BCAL2684, Oxidoreductase in Burkholderia cenocepacia

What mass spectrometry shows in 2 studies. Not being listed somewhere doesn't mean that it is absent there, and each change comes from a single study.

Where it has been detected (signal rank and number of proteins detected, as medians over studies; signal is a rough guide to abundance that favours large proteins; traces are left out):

- cultured cells [rank 1300 of 2200 (2 studies, 900 to 1800)]

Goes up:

- Burkholderia cenocepacia K56-2 whole cells grown in LB | pglL deletion vs wild type | 1.5× (n=5)
- Burkholderia cenocepacia K56-2 whole cells grown in LB | OGC deletion vs wild type | 1.5× (n=5)